## Cricetulus griseus Dynein light chain (LOC100755794)

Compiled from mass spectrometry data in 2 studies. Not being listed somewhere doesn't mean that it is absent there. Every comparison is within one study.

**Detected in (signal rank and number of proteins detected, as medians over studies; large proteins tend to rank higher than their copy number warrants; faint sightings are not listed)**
  CHO-K1GS cells  #630 of 4700 (1 study)
  CHO-K1 cells  #1300 of 3700 (2 studies, 670 to 1900)

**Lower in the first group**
  non-antibody-producing CHO-K1GS cells grown in shake-flask culture | stationary phase (168 h) vs exponential growth phase (96 h) | 1.8x (n=4)